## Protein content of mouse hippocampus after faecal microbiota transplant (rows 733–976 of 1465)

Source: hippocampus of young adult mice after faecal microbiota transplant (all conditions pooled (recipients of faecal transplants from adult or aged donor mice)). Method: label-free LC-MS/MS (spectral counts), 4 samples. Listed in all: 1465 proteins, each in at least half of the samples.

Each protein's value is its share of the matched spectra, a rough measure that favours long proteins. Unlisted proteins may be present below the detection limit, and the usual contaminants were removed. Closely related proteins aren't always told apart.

| rank | symbol | name | abundance (%) |
| --- | --- | --- | --- |
| 733 | Adam22 | Disintegrin and metalloproteinase domain-containing protein 22 | 0.027 |
| 734 | Pip4k2c | Phosphatidylinositol 5-phosphate 4-kinase type-2 gamma | 0.027 |
| 735 | Mtx2 | Metaxin-2 | 0.027 |
| 736 | Wdr37 | WD repeat-containing protein 37 | 0.027 |
| 737 | Rpl15 | Large ribosomal subunit protein eL15 | 0.027 |
| 738 | Rgs7 | Regulator of G-protein signaling 7 | 0.027 |
| 739 | Fbxo2 | F-box only protein 2 | 0.027 |
| 740 | Rock2 | Rho-associated protein kinase 2 | 0.027 |
| 741 | Arpc5 | Actin-related protein 2/3 complex subunit 5 | 0.027 |
| 742 | Acadl | Long-chain specific acyl-CoA dehydrogenase, mitochondrial | 0.027 |
| 743 | Ly6h | Lymphocyte antigen 6H | 0.027 |
| 744 | L1cam | Neural cell adhesion molecule L1 | 0.027 |
| 745 | Psmc3 | 26S proteasome regulatory subunit 6A | 0.027 |
| 746 | Rpl4 | Large ribosomal subunit protein uL4 | 0.027 |
| 747 | Slc32a1 | Vesicular inhibitory amino acid transporter | 0.027 |
| 748 | Naca | Nascent polypeptide-associated complex subunit alpha | 0.027 |
| 749 | Vat1 | Synaptic vesicle membrane protein VAT-1 homolog | 0.027 |
| 750 | Flot1 | Flotillin-1 | 0.027 |
| 751 | Dnaja1 | DnaJ homolog subfamily A member 1 | 0.027 |
| 752 | Epdr1 | Mammalian ependymin-related protein 1 | 0.027 |
| 753 | Cox6c | Cytochrome c oxidase subunit 6C | 0.027 |
| 754 | Agap3 | Arf-GAP with GTPase, ANK repeat and PH domain-containing protein 3 | 0.027 |
| 755 | Pdhx | Pyruvate dehydrogenase protein X component, mitochondrial | 0.027 |
| 756 | Ddb1 | DNA damage-binding protein 1 | 0.027 |
| 757 | Hnrnpc | Heterogeneous nuclear ribonucleoproteins C1/C2 | 0.027 |
| 758 | Ndufa4 | Cytochrome c oxidase subunit NDUFA4 | 0.027 |
| 759 | Arl8b | ADP-ribosylation factor-like protein 8B | 0.027 |
| 760 | Ndufa2 | NADH dehydrogenase [ubiquinone] 1 alpha subcomplex subunit 2 | 0.027 |
| 761 | Cdh2 | Cadherin-2 | 0.027 |
| 762 | Gdap1l1 | Ganglioside-induced differentiation-associated protein 1-like 1 | 0.027 |
| 763 | Ppfia3 | Liprin-alpha-3 | 0.026 |
| 764 | Tmsb10 | Thymosin beta-10 | 0.026 |
| 765 | Ass1 | Argininosuccinate synthase | 0.026 |
| 766 | Gnas | Guanine nucleotide-binding protein G(s) subunit alpha isoforms XLas | 0.026 |
| 767 | Hnrnph2 | Heterogeneous nuclear ribonucleoprotein H2 | 0.026 |
| 768 | Ctnnd2 | Catenin delta-2 | 0.026 |
| 769 | Lgals1 | Galectin-1 | 0.026 |
| 770 | Ddx3x | ATP-dependent RNA helicase DDX3X | 0.026 |
| 771 | Cplx1 | Complexin-1 | 0.026 |
| 772 | Acsl6 | Long-chain-fatty-acid--CoA ligase 6 | 0.026 |
| 773 | Necab2 | N-terminal EF-hand calcium-binding protein 2 | 0.026 |
| 774 | Gmfb | Glia maturation factor beta | 0.026 |
| 775 | Tpp2 | Tripeptidyl-peptidase 2 | 0.025 |
| 776 | Oat | Ornithine aminotransferase, mitochondrial | 0.025 |
| 777 | Nipsnap2 | Protein NipSnap homolog 2 | 0.025 |
| 778 | Gad2 | Glutamate decarboxylase 2 | 0.025 |
| 779 | Gria1 | Glutamate receptor 1 | 0.025 |
| 780 | Camk2g | Calcium/calmodulin-dependent protein kinase type II subunit gamma | 0.025 |
| 781 | Flot2 | Flotillin-2 | 0.025 |
| 782 | Nras | GTPase NRas | 0.025 |
| 783 | Adk | Adenosine kinase | 0.024 |
| 784 | Lasp1 | LIM and SH3 domain protein 1 | 0.024 |
| 785 | Ndufa12 | NADH dehydrogenase [ubiquinone] 1 alpha subcomplex subunit 12 | 0.024 |
| 786 | Kbtbd11 | Kelch repeat and BTB domain-containing protein 11 | 0.024 |
| 787 | Ivd | Isovaleryl-CoA dehydrogenase, mitochondrial | 0.024 |
| 788 | Set | Protein SET | 0.024 |
| 789 | Cracdl | Capping protein inhibiting regulator of actin like | 0.024 |
| 790 | Psmd1 | 26S proteasome non-ATPase regulatory subunit 1 | 0.024 |
| 791 | Cstb | Cystatin-B | 0.024 |
| 792 | Tmem30a | Cell cycle control protein 50A | 0.024 |
| 793 | Chl1 | Neural cell adhesion molecule L1-like protein | 0.024 |
| 794 | Hnrnpab | Heterogeneous nuclear ribonucleoprotein A/B | 0.024 |
| 795 | Slc6a11 | Sodium- and chloride-dependent GABA transporter 3 | 0.024 |
| 796 | Mif | Macrophage migration inhibitory factor | 0.024 |
| 797 | Rps20 | Small ribosomal subunit protein uS10 | 0.024 |
| 798 | Nrxn1 | Neurexin-1 | 0.024 |
| 799 | Dlg1 | Disks large homolog 1 | 0.023 |
| 800 | Tceal3 | Transcription elongation factor A protein-like 3 | 0.023 |
| 801 | Anp32a | Acidic leucine-rich nuclear phosphoprotein 32 family member A | 0.023 |
| 802 | Nudt3 | Diphosphoinositol polyphosphate phosphohydrolase 1 | 0.023 |
| 803 | Atp5mf | ATP synthase F(0) complex subunit f, mitochondrial | 0.023 |
| 804 | Rab3b | Ras-related protein Rab-3B | 0.023 |
| 805 | Rpl22 | Large ribosomal subunit protein eL22 | 0.023 |
| 806 | Psmd3 | 26S proteasome non-ATPase regulatory subunit 3 | 0.023 |
| 807 | Rpl18 | Large ribosomal subunit protein eL18 | 0.023 |
| 808 | Tprg1l | Tumor protein p63-regulated gene 1-like protein | 0.023 |
| 809 | Uqcr10 | Cytochrome b-c1 complex subunit 9 | 0.023 |
| 810 | Dpp10 | Inactive dipeptidyl peptidase 10 | 0.023 |
| 811 | Ppp1r1b | Protein phosphatase 1 regulatory subunit 1B | 0.023 |
| 812 | Ak4 | Adenylate kinase 4, mitochondrial | 0.022 |
| 813 | Gars1 | Glycine--tRNA ligase | 0.022 |
| 814 | Ahcyl2 | Putative adenosylhomocysteinase 3 | 0.022 |
| 815 | Kcnab2 | Voltage-gated potassium channel subunit beta-2 | 0.022 |
| 816 | Atp2b4 | Plasma membrane calcium-transporting ATPase 4 | 0.022 |
| 817 | Psmb5 | Proteasome subunit beta type-5 | 0.022 |
| 818 | S100b | Protein S100-B | 0.022 |
| 819 | Cacng8 | Voltage-dependent calcium channel gamma-8 subunit | 0.022 |
| 820 | Sugt1 | Protein SGT1 homolog | 0.022 |
| 821 | Gna11 | Guanine nucleotide-binding protein subunit alpha-11 | 0.022 |
| 822 | Erh | Enhancer of rudimentary homolog | 0.022 |
| 823 | Rad23b | UV excision repair protein RAD23 homolog B | 0.022 |
| 824 | Cryz | Quinone oxidoreductase | 0.022 |
| 825 | Hsd17b10 | 3-hydroxyacyl-CoA dehydrogenase type-2 | 0.022 |
| 826 | Ndufv3 | NADH dehydrogenase [ubiquinone] flavoprotein 3, mitochondrial | 0.022 |
| 827 | Arpc5l | Actin-related protein 2/3 complex subunit 5-like protein | 0.022 |
| 828 | Gng12 | Guanine nucleotide-binding protein G(I)/G(S)/G(O) subunit gamma-12 | 0.022 |
| 829 | Macroh2a1 | Core histone macro-H2A.1 | 0.022 |
| 830 | Ank3 | Ankyrin-3 | 0.022 |
| 831 | Abr | Active breakpoint cluster region-related protein | 0.022 |
| 832 | Atp5if1 | ATPase inhibitor, mitochondrial | 0.022 |
| 833 | Dynll1 | Dynein light chain 1, cytoplasmic | 0.022 |
| 834 | Arf5 | ADP-ribosylation factor 5 | 0.022 |
| 835 | Dmtn | Dematin | 0.022 |
| 836 | Pspc1 | Paraspeckle component 1 | 0.022 |
| 837 | Rab5a | Ras-related protein Rab-5A | 0.022 |
| 838 | Shank2 | SH3 and multiple ankyrin repeat domains protein 2 | 0.022 |
| 839 | Mapk10 | Mitogen-activated protein kinase 10 | 0.022 |
| 840 | Hepacam | Hepatic and glial cell adhesion molecule | 0.022 |
| 841 | Psmb2 | Proteasome subunit beta type-2 | 0.022 |
| 842 | Cops3 | COP9 signalosome complex subunit 3 | 0.022 |
| 843 | Kif2a | Kinesin-like protein KIF2A | 0.022 |
| 844 | Nap1l4 | Nucleosome assembly protein 1-like 4 | 0.022 |
| 845 | Grcc10 | Protein C10 | 0.021 |
| 846 | Cops8 | COP9 signalosome complex subunit 8 | 0.021 |
| 847 | Yars1 | Tyrosine--tRNA ligase, cytoplasmic | 0.021 |
| 848 | Cd47 | Leukocyte surface antigen CD47 | 0.021 |
| 849 | Prrt2 | Proline-rich transmembrane protein 2 | 0.021 |
| 850 | Srsf1 | Serine/arginine-rich splicing factor 1 | 0.021 |
| 851 | Psmb6 | Proteasome subunit beta type-6 | 0.021 |
| 852 | Pgp | Glycerol-3-phosphate phosphatase | 0.021 |
| 853 | Pa2g4 | Proliferation-associated protein 2G4 | 0.021 |
| 854 | Rps14 | Small ribosomal subunit protein uS11 | 0.021 |
| 855 | Rab18 | Ras-related protein Rab-18 | 0.021 |
| 856 | Stx7 | Syntaxin-7 | 0.021 |
| 857 | Ndufs7 | NADH dehydrogenase [ubiquinone] iron-sulfur protein 7, mitochondrial | 0.021 |
| 858 | Slc44a1 | Choline transporter-like protein 1 | 0.021 |
| 859 | Txndc17 | Thioredoxin domain-containing protein 17 | 0.021 |
| 860 | Ndrg4 | Protein NDRG4 | 0.021 |
| 861 | Syncrip | Heterogeneous nuclear ribonucleoprotein Q | 0.021 |
| 862 | Rps25 | Small ribosomal subunit protein eS25 | 0.021 |
| 863 | Cspg5 | Chondroitin sulfate proteoglycan 5 | 0.021 |
| 864 | Slc8a1 | Sodium/calcium exchanger 1 | 0.021 |
| 865 | Inpp1 | Inositol polyphosphate 1-phosphatase | 0.02 |
| 866 | Snx3 | Sorting nexin-3 | 0.02 |
| 867 | Pccb | Propionyl-CoA carboxylase beta chain, mitochondrial | 0.02 |
| 868 | Wars1 | Tryptophan--tRNA ligase, cytoplasmic | 0.02 |
| 869 | Ndufb7 | NADH dehydrogenase [ubiquinone] 1 beta subcomplex subunit 7 | 0.02 |
| 870 | Nptxr | Neuronal pentraxin receptor | 0.02 |
| 871 | Acyp1 | Acylphosphatase-1 | 0.02 |
| 872 | Rpl27a | Large ribosomal subunit protein uL15 | 0.02 |
| 873 | Rab1b | Ras-related protein Rab-1B | 0.02 |
| 874 | Marcks | Myristoylated alanine-rich C-kinase substrate | 0.02 |
| 875 | Atic | Bifunctional purine biosynthesis protein ATIC | 0.02 |
| 876 | Tra2b | Transformer-2 protein homolog beta | 0.02 |
| 877 | Coro1b | Coronin-1B | 0.02 |
| 878 | Pgls | 6-phosphogluconolactonase | 0.02 |
| 879 | Gsta4 | Glutathione S-transferase A4 | 0.02 |
| 880 | Lta4h | Leukotriene A-4 hydrolase | 0.02 |
| 881 | Ndufc2 | NADH dehydrogenase [ubiquinone] 1 subunit C2 | 0.02 |
| 882 | Nbea | Neurobeachin | 0.02 |
| 883 | Ndufa7 | NADH dehydrogenase [ubiquinone] 1 alpha subcomplex subunit 7 | 0.02 |
| 884 | Nt5c | 5'(3')-deoxyribonucleotidase, cytosolic type | 0.02 |
| 885 | Nono | Non-POU domain-containing octamer-binding protein | 0.019 |
| 886 | Psmc2 | 26S proteasome regulatory subunit 7 | 0.019 |
| 887 | Relch | RAB11-binding protein RELCH | 0.019 |
| 888 | Ube2o | (E3-independent) E2 ubiquitin-conjugating enzyme UBE2O | 0.019 |
| 889 | Ndufab1 | Acyl carrier protein, mitochondrial | 0.019 |
| 890 | Mgll | Monoglyceride lipase | 0.019 |
| 891 | Grhpr | Glyoxylate reductase/hydroxypyruvate reductase | 0.019 |
| 892 | Tppp3 | Tubulin polymerization-promoting protein family member 3 | 0.019 |
| 893 | Klc1 | Kinesin light chain 1 | 0.019 |
| 894 | Erc2 | ERC protein 2 | 0.019 |
| 895 | Diras2 | GTP-binding protein Di-Ras2 | 0.019 |
| 896 | Uqcrq | Cytochrome b-c1 complex subunit 8 | 0.019 |
| 897 | Ntrk2 | BDNF/NT-3 growth factors receptor | 0.019 |
| 898 | Auh | Methylglutaconyl-CoA hydratase, mitochondrial | 0.019 |
| 899 | Sh3bgrl3 | SH3 domain-binding glutamic acid-rich-like protein 3 | 0.019 |
| 900 | Cdc37 | Hsp90 co-chaperone Cdc37 | 0.019 |
| 901 | Prpsap2 | Phosphoribosyl pyrophosphate synthase-associated protein 2 | 0.019 |
| 902 | Pi4ka | Phosphatidylinositol 4-kinase alpha | 0.019 |
| 903 | Mthfd1 | C-1-tetrahydrofolate synthase, cytoplasmic | 0.019 |
| 904 | Me3 | NADP-dependent malic enzyme, mitochondrial | 0.018 |
| 905 | Atcay | Caytaxin | 0.018 |
| 906 | Pdcd6 | Programmed cell death protein 6 | 0.018 |
| 907 | Apoo | MICOS complex subunit Mic26 | 0.018 |
| 908 | Shank1 | SH3 and multiple ankyrin repeat domains protein 1 | 0.018 |
| 909 | Tpp1 | Tripeptidyl-peptidase 1 | 0.018 |
| 910 | Srsf7 | Serine/arginine-rich splicing factor 7 | 0.018 |
| 911 | Rpl30 | Large ribosomal subunit protein eL30 | 0.018 |
| 912 | Agfg1 | Arf-GAP domain and FG repeat-containing protein 1 | 0.018 |
| 913 | Actn2 | Alpha-actinin-2 | 0.018 |
| 914 | Farp1 | FERM, ARHGEF and pleckstrin domain-containing protein 1 | 0.018 |
| 915 | Rap2a | Ras-related protein Rap-2a | 0.018 |
| 916 | Lonp1 | Lon protease homolog, mitochondrial | 0.017 |
| 917 | Camk1d | Calcium/calmodulin-dependent protein kinase type 1D | 0.017 |
| 918 | Aldh9a1 | 4-trimethylaminobutyraldehyde dehydrogenase | 0.017 |
| 919 | Gmps | GMP synthase [glutamine-hydrolyzing] | 0.017 |
| 920 | Bcas1 | Breast carcinoma-amplified sequence 1 homolog | 0.017 |
| 921 | Stum | Protein stum homolog | 0.017 |
| 922 | Rps10 | Small ribosomal subunit protein eS10 | 0.017 |
| 923 | Myef2 | Myelin expression factor 2 | 0.017 |
| 924 | Rapgef2 | Rap guanine nucleotide exchange factor 2 | 0.017 |
| 925 | Appl1 | DCC-interacting protein 13-alpha | 0.017 |
| 926 | Sbf1 | Myotubularin-related protein 5 | 0.017 |
| 927 | Ak5 | Adenylate kinase isoenzyme 5 | 0.017 |
| 928 | Gna13 | Guanine nucleotide-binding protein subunit alpha-13 | 0.017 |
| 929 | Rnh1 | Ribonuclease inhibitor | 0.017 |
| 930 | Mink1 | Misshapen-like kinase 1 | 0.017 |
| 931 | Ppa2 | Inorganic pyrophosphatase 2, mitochondrial | 0.017 |
| 932 | Alg2 | Alpha-1,3/1,6-mannosyltransferase ALG2 | 0.017 |
| 933 | Snrpb | Small nuclear ribonucleoprotein-associated protein B | 0.017 |
| 934 | Mt3 | Metallothionein-3 | 0.017 |
| 935 | Ppt1 | Palmitoyl-protein thioesterase 1 | 0.017 |
| 936 | H1-4 | Histone H1.4 | 0.017 |
| 937 | Ptbp2 | Polypyrimidine tract-binding protein 2 | 0.017 |
| 938 | Dnaja2 | DnaJ homolog subfamily A member 2 | 0.017 |
| 939 | Acsbg1 | Long-chain-fatty-acid--CoA ligase ACSBG1 | 0.017 |
| 940 | Hyou1 | Hypoxia up-regulated protein 1 | 0.017 |
| 941 | Bphl | Serine hydrolase BPHL | 0.017 |
| 942 | Psmc5 | 26S proteasome regulatory subunit 8 | 0.017 |
| 943 | H2az1 | Histone H2A.Z | 0.017 |
| 944 | Adap1 | ArfGAP with dual PH domains 1 | 0.017 |
| 945 | Fxyd7 | FXYD domain-containing ion transport regulator 7 | 0.017 |
| 946 | Grn | Progranulin | 0.017 |
| 947 | Prep | Prolyl endopeptidase | 0.017 |
| 948 | Ube2v2 | Ubiquitin-conjugating enzyme E2 variant 2 | 0.017 |
| 949 | Ccsap | Centriole, cilia and spindle-associated protein | 0.017 |
| 950 | Rab5b | Ras-related protein Rab-5B | 0.017 |
| 951 | Mapk3 | Mitogen-activated protein kinase 3 | 0.017 |
| 952 | Nrxn3 | Neurexin-3 | 0.017 |
| 953 | Dync1i2 | Cytoplasmic dynein 1 intermediate chain 2 | 0.017 |
| 954 | Iars2 | Isoleucine--tRNA ligase, mitochondrial | 0.017 |
| 955 | Arl3 | ADP-ribosylation factor-like protein 3 | 0.017 |
| 956 | Slc7a14 | Solute carrier family 7 member 14 | 0.017 |
| 957 | Ppp2r5d | Serine/threonine-protein phosphatase 2A 56 kDa regulatory subunit | 0.017 |
| 958 | Psmd7 | 26S proteasome non-ATPase regulatory subunit 7 | 0.017 |
| 959 | Hadh | Hydroxyacyl-coenzyme A dehydrogenase, mitochondrial | 0.016 |
| 960 | Rpl3 | Large ribosomal subunit protein uL3 | 0.016 |
| 961 | Psmb7 | Proteasome subunit beta type-7 | 0.016 |
| 962 | Fahd2a | Oxaloacetate tautomerase Fahd2a, mitochondrial | 0.016 |
| 963 | Kif21a | Kinesin-like protein KIF21A | 0.016 |
| 964 | Hist2h2aa1 | Histone H2A type 2-A | 0.016 |
| 965 | Pip4k2a | Phosphatidylinositol 5-phosphate 4-kinase type-2 alpha | 0.016 |
| 966 | Dhx9 | ATP-dependent RNA helicase A | 0.016 |
| 967 | Rps5 | Small ribosomal subunit protein uS7 | 0.016 |
| 968 | Rps19 | Small ribosomal subunit protein eS19 | 0.016 |
| 969 | Get3 | ATPase GET3 | 0.016 |
| 970 | Rab10 | Ras-related protein Rab-10 | 0.016 |
| 971 | Nebl | LIM zinc-binding domain-containing Nebulette | 0.016 |
| 972 | Rpl38 | Large ribosomal subunit protein eL38 | 0.016 |
| 973 | Wipf3 | WAS/WASL-interacting protein family member 3 | 0.016 |
| 974 | Syngr3 | Synaptogyrin-3 | 0.016 |
| 975 | Agap2 | Arf-GAP with GTPase, ANK repeat and PH domain-containing protein 2 | 0.016 |
| 976 | Atp5mk | ATP synthase F(0) complex subunit k, mitochondrial | 0.016 |